Title: Chaperonin 60 subunit alpha 1, chloroplastic (CPN60A1), Arabidopsis thaliana

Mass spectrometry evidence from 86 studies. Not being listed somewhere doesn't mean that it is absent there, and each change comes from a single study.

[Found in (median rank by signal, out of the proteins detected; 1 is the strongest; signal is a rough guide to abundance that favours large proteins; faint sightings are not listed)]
• cultured cells [#19 of 3500 (3 studies, 5 to 450)]
• seedling [#36 of 3800 (20 studies, middle half 22 to 79)]
• seedling (Arabidopsis thaliana with Actinacidiphila bryophytorum) [#29 of 2400 (1 study)]
• embryo [#28 of 1900 (1 study)]
• seedling (Arabidopsis thaliana with Actinacidiphila cocklensis) [#32 of 2400 (1 study)]
• cell suspension culture [#63 of 4800 (1 study)]
• shoot [#68 of 4100 (6 studies, 41 to 320)]
• leaf [#54 of 2100 (17 studies, middle half 31 to 88)]
• whole plant [#82 of 4600 (5 studies, 16 to 320)]
• leaf epidermis [#78 of 3700 (1 study)]
• leaf epidermis (Arabidopsis thaliana with Fusarium graminearum) [#89 of 3600 (1 study)]
• rosette [#75 of 2500 (5 studies, 18 to 210)]
• root [#300 of 4800 (7 studies, 230 to 930)]
• leaf trichomes [#200 of 940 (1 study)]
• dry seed [#440 of 2800 (1 study)]
• seed [#540 of 1400 (3 studies, 290 to 560)]
• mature pollen [#900 of 3700 (1 study)]

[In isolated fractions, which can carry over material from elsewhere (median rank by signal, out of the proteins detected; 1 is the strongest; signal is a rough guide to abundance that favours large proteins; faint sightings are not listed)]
• leaf, ammonium sulfate fraction [#20 of 1300 (1 study)]
• cotyledon, soluble fraction [#24 of 1800 (1 study)]
• leaf, soluble fraction [#32 of 2000 (2 studies, 26 to 37)]
• leaf, chloroplasts [#43 of 1400 (1 study)]
• leaf, apoplastic fluid [#44 of 1300 (1 study)]
• cell suspension culture, soluble fraction [#140 of 6000 (1 study)]
• leaf apoplast, apoplastic fluid (Arabidopsis thaliana with Albugo laibachii) [#82 of 2000 (1 study)]
• leaf, membranes [#90 of 2000 (2 studies, 46 to 130)]
• leaf, cell wall [#100 of 2300 (1 study)]
• seedling, heat-stable proteome [#62 of 650 (1 study)]
• leaf apoplast, apoplastic fluid (Arabidopsis thaliana with Albugo candida) [#120 of 2000 (1 study)]
• hypocotyl, cytosol [#160 of 2900 (1 study)]
• leaf, endogenous peptides [#42 of 180 (1 study)]
• leaf nuclei, nuclear extract [#130 of 1600 (1 study)]
• leaf apoplast, apoplastic fluid [#140 of 1400 (2 studies, 56 to 220)]
• inflorescence, nuclei-enriched extract [#220 of 3200 (1 study)]
• hypocotyl, membranes [#140 of 910 (1 study)]
• seed, polysomes [#480 of 5300 (1 study)]
• seed, monosomes [#550 of 6300 (1 study)]
• chloroplasts [#440 of 3700 (1 study)]
• shoot, thylakoids [#430 of 2600 (1 study)]
• leaf, thylakoid membranes [#380 of 1500 (2 studies, 310 to 450)]

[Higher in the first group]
• dry seeds of Arabidopsis thaliana; YFP-AFP2 overexpression vs dwa1 dwa2 double mutant, both in dwa1 dwa2 background: 2.3x (n=3)
• endogenous peptides extracted from leaves of 6-week-old Arabidopsis thaliana plants; top1top2 double knockout vs wild type Col-0: 8.5x (n=3)
• seeds of Arabidopsis thaliana Col-0; 26 h vs 6 h after imbibition: 2.4x (n=3)
• seeds of Arabidopsis thaliana Col-0; 48 h vs 26 h after imbibition: 3.4x (n=3)
• seeds of Arabidopsis thaliana Col-0; 72 h vs 48 h after imbibition: 2.4x (n=3)
• seeds of Arabidopsis thaliana accession Col-0; imbibed (48 h) vs after-ripened seeds, monosomal fraction: 3.2x (n=3)
• seedlings of Arabidopsis thaliana Col-0; clpc1 mutant vs wild type: 1.7x (n=3)
• seedlings of Arabidopsis thaliana Col-0; gun1-101 clpc1 double mutant (20 days) vs wild type (11 days): 1.5x (n=3)
• whole seedlings of Arabidopsis thaliana Col-0 grown 3 days in the dark; 24 h white light vs 0 h (etiolated): 2.7x (n=3)
• whole seedlings of Arabidopsis thaliana Col-0 grown 3 days in the dark; 48 h white light vs 0 h (etiolated): 3.3x (n=3)
• whole seedlings of Arabidopsis thaliana Col-0 grown 3 days in the dark; 72 h white light vs 0 h (etiolated): 3.6x (n=3)
• whole seedlings of Arabidopsis thaliana Col-0 grown 3 days in the dark; 96 h white light vs 0 h (etiolated): 3.6x (n=3)

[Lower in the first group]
• 6-day-old Arabidopsis thaliana Col-0 seedlings; lincomycin vs untreated, in Col-0: 2.8x (n=3)
• 6-day-old Arabidopsis thaliana gun1-102 mutant seedlings; lincomycin vs untreated, in gun1-102 mutant: 2.8x (n=3)
• Arabidopsis thaliana Col-0 plants; nitrogen starvation vs control with nitrogen: 2.4x (n=4)
• Arabidopsis thaliana plants; nitrogen starvation vs control with nitrogen, in atg5 knockout: 3.2x (n=4)
• Arabidopsis thaliana plants; nitrogen starvation vs control with nitrogen, in atg7 knockout: 2.4x (n=4)
• Arabidopsis thaliana plants; nitrogen starvation vs control with nitrogen, in atg8 nine-gene mutant: 2.8x (n=4)

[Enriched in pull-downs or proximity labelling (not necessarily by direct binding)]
• GFP-trap pull-downs from rosette leaves of Arabidopsis thaliana 6 h after Pf0-1 avrRps4 infiltration; SAG101-YFP pull-down vs YFP alone: 8.8x (n=4)
• anti-HA immunoprecipitates from Arabidopsis thaliana seedlings; 3HA-FBW2 pull-down vs Col-0 control: 3x (n=4)
• anti-HA immunoprecipitates from Arabidopsis thaliana seedlings; 3HA-FBW2 pull-down in ago1-27 mutant vs Col-0 control: 5.1x (n=4)
• streptavidin pull-downs of biotinylated proteins from Arabidopsis thaliana seedlings; Turbo-FMT pull-down vs Turbo-YFP pull-down: 2.7x (n=3)
• streptavidin pull-downs from biotin-treated Arabidopsis thaliana seedlings expressing TurboID fusions; ACINUS ΔRSB-TurboID pull-down vs YFP-TurboID control: 2.1x (n=3)

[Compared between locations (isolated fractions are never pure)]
• Arabidopsis thaliana; purified trichomes vs trichome-depleted leaf: 24x lower (n=4)